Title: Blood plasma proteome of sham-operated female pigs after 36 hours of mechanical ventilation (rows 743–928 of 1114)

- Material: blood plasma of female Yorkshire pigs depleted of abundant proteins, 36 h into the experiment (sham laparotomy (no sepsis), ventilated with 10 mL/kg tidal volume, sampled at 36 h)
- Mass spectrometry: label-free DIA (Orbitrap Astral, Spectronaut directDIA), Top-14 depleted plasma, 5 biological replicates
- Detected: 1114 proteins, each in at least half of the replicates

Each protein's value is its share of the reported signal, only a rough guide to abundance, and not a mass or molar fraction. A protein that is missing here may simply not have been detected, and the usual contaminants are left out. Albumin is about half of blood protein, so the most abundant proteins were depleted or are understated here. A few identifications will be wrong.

743. CNN2 – Calponin-2; 6 ppm
744. SUMF1 – Sulfatase modifying factor 1; 5.9 ppm
745. LDLR – Low-density lipoprotein receptor; 5.9 ppm
746. FHL1 – Four and a half LIM domains 1; 5.9 ppm
747. PLOD3 – procollagen-lysine 5-dioxygenase; 5.9 ppm
748. LOC100153783 – Ovalbumin isoform X1; 5.9 ppm
749. DPYS – Dihydropyrimidinase; 5.9 ppm
750. B3GNT2 – Hexosyltransferase; 5.9 ppm
751. YWHAG – 14-3-3 protein gamma; 5.9 ppm
752. PSME1 – Proteasome activator complex subunit 1; 5.9 ppm
753. PEBP1 – Phosphatidylethanolamine-binding protein 1; 5.9 ppm
754. ROBO4 – Roundabout guidance receptor 4; 5.9 ppm
755. ARHGAP4 – Rho GTPase activating protein 4; 5.9 ppm, seen in 4 of 5
756. ICAM3 – Intercellular adhesion molecule 3; 5.8 ppm
757. CTSS – Cathepsin S; 5.8 ppm, seen in 4 of 5
758. ARPC1B – Actin-related protein 2/3 complex subunit; 5.8 ppm
759. IMPA1 – Inositol-1-monophosphatase; 5.8 ppm
760. AK1 – Adenylate kinase isoenzyme 1; 5.8 ppm, seen in 4 of 5
761. GSTO1 – Glutathione S-transferase omega-1; 5.8 ppm, seen in 4 of 5
762. GOT1 – Aspartate aminotransferase, cytoplasmic; 5.8 ppm
763. PTK7 – Protein tyrosine kinase 7 (inactive); 5.8 ppm
764. PCDH18 – Protocadherin 18; 5.7 ppm
765. A0A5G2QCF0 – Trans-Golgi network integral membrane protein 2; 5.7 ppm
766. DKK3 – Dickkopf WNT signaling pathway inhibitor 3; 5.6 ppm
767. BCAT1 – Branched-chain-amino-acid aminotransferase; 5.6 ppm
768. SEMA7A – Semaphorin 7A (John Milton Hagen blood group); 5.6 ppm
769. RCSD1 – RCSD domain containing 1; 5.5 ppm
770. ITIH5 – Inter-alpha-trypsin inhibitor heavy chain 5; 5.5 ppm, seen in 3 of 5
771. IGF1 – Insulin-like growth factor 1; 5.5 ppm
772. ILF2 – Interleukin enhancer-binding factor 2; 5.5 ppm, seen in 4 of 5
773. PRDX3 – Thioredoxin-dependent peroxide reductase, mitochondrial; 5.4 ppm
774. TNNI2 – Troponin I, fast skeletal muscle; 5.4 ppm, seen in 4 of 5
775. PDLIM7 – PDZ and LIM domain protein 7; 5.4 ppm, seen in 4 of 5
776. CD163 – Scavenger receptor cysteine-rich type 1 protein M130; 5.4 ppm
777. MAN2A1 – Alpha-mannosidase; 5.4 ppm
778. YWHAH – Tyrosine 3-monooxygenase/tryptophan 5-monooxygenase activation protein eta; 5.4 ppm, seen in 4 of 5
779. STOM – Stomatin; 5.4 ppm, seen in 4 of 5
780. NAXE – NAD(P)H-hydrate epimerase; 5.4 ppm, seen in 4 of 5
781. ST3GAL1 – CMP-N-acetylneuraminate-beta-galactosamide-alpha-2,3-sialyltransferase 1; 5.3 ppm, seen in 4 of 5
782. P51525 – Prophenin-2; 5.3 ppm
783. GSTP1 – Glutathione S-transferase; 5.3 ppm
784. Q29550 – Liver carboxylesterase; 5.3 ppm, seen in 4 of 5
785. ADGRG6 – Adhesion G protein-coupled receptor G6; 5.3 ppm
786. PARK7 – protein deglycase; 5.3 ppm
787. ICAM2 – Intercellular adhesion molecule 2; 5.2 ppm, seen in 4 of 5
788. RNASET2 – Ribonuclease T2; 5.2 ppm
789. PGD – 6-phosphogluconate dehydrogenase, decarboxylating; 5.2 ppm
790. PLA1A – Phospholipase A1 member A; 5.2 ppm
791. CLSTN1 – Calsyntenin 1; 5.2 ppm
792. LOC100512873 – Antileukoproteinase; 5.2 ppm
793. DCPS – m7GpppX diphosphatase; 5.1 ppm, seen in 4 of 5
794. COL14A1 – Collagen alpha-1(XIV) chain; 5.1 ppm
795. EIF5A – Eukaryotic translation initiation factor 5A-1; 5.1 ppm
796. GRHPR – Glyoxylate and hydroxypyruvate reductase; 5.1 ppm
797. COL15A1 – Collagen type XV alpha 1 chain; 5.1 ppm, seen in 4 of 5
798. LSAMP – Limbic system associated membrane protein; 5 ppm
799. DPYD – Dihydropyrimidine dehydrogenase; 5 ppm, seen in 4 of 5
800. GDI1 – Rab GDP dissociation inhibitor; 5 ppm
801. UBR4 – Ubiquitin protein ligase E3 component n-recognin 4; 5 ppm, seen in 3 of 5
802. LOC100520329 – Amine oxidase; 5 ppm
803. COTL1 – Coactosin like F-actin binding protein 1; 4.9 ppm
804. EXTL1 – Exostosin like glycosyltransferase 1; 4.9 ppm
805. RELN – Reelin; 4.9 ppm
806. SARS1 – serine--tRNA ligase; 4.9 ppm, seen in 4 of 5
807. PGP – Glycerol-3-phosphate phosphatase; 4.9 ppm
808. LOC100515185 – Bile acid-CoA:amino acid N-acyltransferase; 4.9 ppm, seen in 4 of 5
809. HEG1 – Heart development protein with EGF like domains 1; 4.8 ppm
810. S100A6 – Protein S100; 4.8 ppm
811. ALDOC – Fructose-bisphosphate aldolase; 4.8 ppm
812. MYL9 – Myosin regulatory light polypeptide 9; 4.8 ppm
813. LOC100621820 – chymotrypsin; 4.7 ppm
814. GLA – Alpha-galactosidase; 4.7 ppm
815. CELA1 – Chymotrypsin-like elastase family member 1; 4.7 ppm
816. ERP44 – Endoplasmic reticulum protein 44; 4.7 ppm
817. SFTPB – Pulmonary surfactant-associated protein B; 4.7 ppm, seen in 3 of 5
818. SLC4A1 – Anion exchange protein; 4.7 ppm
819. BDH2 – Dehydrogenase/reductase SDR family member 6; 4.6 ppm, seen in 4 of 5
820. NAPRT1 – Nicotinate phosphoribosyltransferase; 4.6 ppm
821. KRT7 – Keratin, type II cytoskeletal 7; 4.6 ppm, seen in 3 of 5
822. MGAT1 – Alpha-1,3-mannosyl-glycoprotein 2-beta-N-acetylglucosaminyltransferase; 4.6 ppm
823. FCGRT – IgG receptor FcRn large subunit p51; 4.6 ppm
824. LAMC1 – Laminin subunit gamma 1; 4.6 ppm
825. IGFBP1 – Insulin-like growth factor-binding protein 1; 4.6 ppm
826. NME2 – Nucleoside diphosphate kinase B; 4.6 ppm
827. PRTN3 – Proteinase 3; 4.6 ppm
828. POGLUT2 – Protein O-glucosyltransferase 2; 4.6 ppm
829. CSPG4 – Chondroitin sulfate proteoglycan 4; 4.5 ppm
830. NAGLU – N-acetyl-alpha-glucosaminidase; 4.5 ppm
831. PABPC1 – Polyadenylate-binding protein; 4.5 ppm
832. AMDHD2 – N-acetylglucosamine-6-phosphate deacetylase; 4.5 ppm, seen in 4 of 5
833. G6PD – Glucose-6-phosphate 1-dehydrogenase; 4.5 ppm, seen in 4 of 5
834. AKR1A1 – Aldo-keto reductase family 1 member A1; 4.5 ppm
835. BIN1 – Bridging integrator 1; 4.5 ppm, seen in 4 of 5
836. LAMA2 – Laminin subunit alpha 2; 4.4 ppm
837. TNNC2 – Troponin C, skeletal muscle; 4.4 ppm
838. AKR1B1 – Aldo-keto reductase family 1 member B1; 4.4 ppm
839. NAXD – ATP-dependent (S)-NAD(P)H-hydrate dehydratase; 4.4 ppm
840. RNPEP – Aminopeptidase B isoform a; 4.4 ppm
841. ARSA – Arylsulfatase A; 4.4 ppm
842. LEAP2 – Liver-expressed antimicrobial peptide 2; 4.4 ppm, seen in 3 of 5
843. CDHR5 – Cadherin related family member 5; 4.3 ppm, seen in 3 of 5
844. PKHD1L1 – PKHD1 like 1; 4.3 ppm
845. MIF – Macrophage migration inhibitory factor; 4.3 ppm, seen in 4 of 5
846. RAB10 – Ras-related protein Rab-10; 4.3 ppm
847. TPM3 – Tropomyosin 3; 4.2 ppm
848. SPN – Sialophorin; 4.2 ppm
849. SERPINB6 – Serpin B6; 4.2 ppm, seen in 4 of 5
850. CORO1B – Coronin; 4.2 ppm
851. DSPP – DSPP600; 4.2 ppm
852. SUSD5 – Sushi domain containing 5; 4.1 ppm
853. COL16A1 – Collagen type XVI alpha 1 chain; 4.1 ppm, seen in 4 of 5
854. HSPA4 – Heat shock 70 kDa protein 4; 4.1 ppm
855. AGL – Glycogen debranching enzyme; 4.1 ppm
856. PTPRS – protein-tyrosine-phosphatase; 4.1 ppm
857. LAMA5 – Laminin subunit alpha 5; 4.1 ppm
858. CLEC3A – C-type lectin domain family 3 member A; 4.1 ppm
859. MMRN1 – Multimerin 1; 4.1 ppm, seen in 4 of 5
860. STAB1 – Stabilin 1; 4 ppm
861. PDLIM5 – PDZ and LIM domain 5; 4 ppm
862. MATN3 – Matrilin 3; 4 ppm
863. ARHGDIA – Rho GDP-dissociation inhibitor 1; 4 ppm
864. LY75 – Lymphocyte antigen 75; 4 ppm, seen in 4 of 5
865. FAP – Fibroblast activation protein alpha; 4 ppm, seen in 4 of 5
866. ATOX1 – Copper transport protein ATOX1; 4 ppm, seen in 4 of 5
867. VCAN – Versican core protein; 4 ppm
868. MAN1A1 – Mannosyl-oligosaccharide 1,2-alpha-mannosidase IA; 4 ppm
869. TNNT3 – Troponin T, fast skeletal muscle; 3.9 ppm
870. CYB5A – Cytochrome b5; 3.9 ppm, seen in 4 of 5
871. TUBA1B – Tubulin alpha-1B chain; 3.9 ppm
872. SERPINI1 – Serpin family I member 1; 3.9 ppm, seen in 4 of 5
873. NIT1 – Deaminated glutathione amidase isoform X2; 3.9 ppm, seen in 4 of 5
874. HMGCS1 – Hydroxymethylglutaryl-CoA synthase; 3.9 ppm
875. COL4A2 – Collagen type IV alpha 2 chain; 3.9 ppm, seen in 4 of 5
876. ECHDC1 – Ethylmalonyl-CoA decarboxylase; 3.9 ppm
877. GPC1 – Glypican-1; 3.8 ppm
878. COL6A5 – Collagen type VI alpha 5 chain; 3.8 ppm
879. TXNRD1 – Thioredoxin reductase 1, cytoplasmic; 3.8 ppm
880. NME1 – Nucleoside diphosphate kinase; 3.8 ppm
881. DSP – Desmoplakin; 3.8 ppm
882. JAML – Junction adhesion molecule like; 3.8 ppm
883. EFNA1 – Ephrin-A1; 3.8 ppm, seen in 4 of 5
884. OLFM2 – Noelin-2 isoform 2; 3.8 ppm
885. PGM3 – Phosphoacetylglucosamine mutase; 3.7 ppm
886. ARPC2 – Arp2/3 complex 34 kDa subunit; 3.7 ppm
887. FCGBP – VWFD domain-containing protein; 3.7 ppm, seen in 4 of 5
888. ARPC5 – Actin-related protein 2/3 complex subunit 5; 3.7 ppm, seen in 4 of 5
889. EMILIN3 – Elastin microfibril interfacer 3; 3.7 ppm, seen in 4 of 5
890. GLB1L – Galactosidase beta 1 like; 3.7 ppm
891. PCDH12 – Protocadherin 12; 3.7 ppm
892. FABP3 – Fatty acid-binding protein, heart; 3.7 ppm
893. IQGAP1 – IQ motif containing GTPase activating protein 1; 3.7 ppm, seen in 4 of 5
894. FSTL3 – Follistatin like 3; 3.7 ppm
895. PCSK5 – Proprotein convertase subtilisin/kexin type 5; 3.6 ppm, seen in 4 of 5
896. DNM1L – Dynamin-1-like protein; 3.6 ppm
897. ARSB – Arylsulfatase B; 3.6 ppm
898. TUBB4B – Tubulin beta chain; 3.6 ppm, seen in 4 of 5
899. SEMA4G – Semaphorin 4G; 3.6 ppm
900. S100A4 – Protein S100; 3.6 ppm, seen in 4 of 5
901. VPS4B – Vacuolar protein sorting 4 homolog B; 3.6 ppm, seen in 3 of 5
902. CNTFR – Ciliary neurotrophic factor receptor subunit alpha; 3.6 ppm, seen in 4 of 5
903. ASPN – Asporin; 3.5 ppm, seen in 3 of 5
904. SELP – p-selectin; 3.5 ppm
905. ARF4 – ADP-ribosylation factor; 3.5 ppm, seen in 4 of 5
906. CHRD – Chordin; 3.5 ppm
907. DDAH1 – Dimethylarginine dimethylaminohydrolase 1; 3.5 ppm, seen in 4 of 5
908. EPHB4 – receptor protein-tyrosine kinase; 3.5 ppm, seen in 4 of 5
909. PRDX4 – thioredoxin-dependent peroxiredoxin; 3.5 ppm
910. LGALS1 – Galectin 1; 3.4 ppm, seen in 4 of 5
911. SH3BGRL2 – SH3 domain-binding glutamic acid-rich-like protein; 3.4 ppm, seen in 4 of 5
912. THOP1 – Thimet oligopeptidase; 3.4 ppm, seen in 4 of 5
913. RALGAPA2 – Ral GTPase activating protein catalytic subunit alpha 2; 3.4 ppm, seen in 3 of 5
914. SERPINE1 – Plasminogen activator inhibitor 1; 3.4 ppm
915. RIDA – 2-iminobutanoate/2-iminopropanoate deaminase; 3.4 ppm
916. ADGRE1 – Adhesion G protein-coupled receptor E1; 3.3 ppm
917. EZR – Ezrin; 3.3 ppm
918. ADH5 – S-(hydroxymethyl)glutathione dehydrogenase; 3.3 ppm, seen in 4 of 5
919. ITGB3 – Integrin beta; 3.3 ppm
920. ST13 – ST13 Hsp70 interacting protein; 3.2 ppm, seen in 4 of 5
921. LASP1 – LIM and SH3 domain protein 1; 3.2 ppm, seen in 4 of 5
922. DYNC1H1 – Dynein heavy chain, cytosolic; 3.2 ppm, seen in 4 of 5
923. EEF1A2 – Elongation factor 1-alpha; 3.2 ppm
924. ASL – Argininosuccinate lyase; 3.2 ppm, seen in 4 of 5
925. GOLIM4 – Golgi integral membrane protein 4; 3.2 ppm
926. CD58 – CD58 molecule; 3.2 ppm, seen in 4 of 5
927. NCAM2 – Neural cell adhesion molecule 2; 3.1 ppm, seen in 3 of 5
928. HTRA1 – HtrA serine peptidase 1; 3.1 ppm, seen in 4 of 5